## TMEM97 Transmembrane protein 97, Equus caballus

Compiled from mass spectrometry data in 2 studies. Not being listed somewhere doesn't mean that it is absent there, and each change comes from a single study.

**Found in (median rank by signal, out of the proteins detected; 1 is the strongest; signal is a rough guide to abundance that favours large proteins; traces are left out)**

* deep digital flexor tendon; #680 of 3900 (1 study)
* superficial digital flexor tendon; #910 of 4600 (1 study)
* common digital extensor tendon; #950 of 3800 (1 study)
* myofibroblasts; #1400 of 3200 (1 study)

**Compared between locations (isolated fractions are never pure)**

* deep digital flexor tendon vs common digital extensor tendon [Equus caballus]: 1.5x higher (n=19)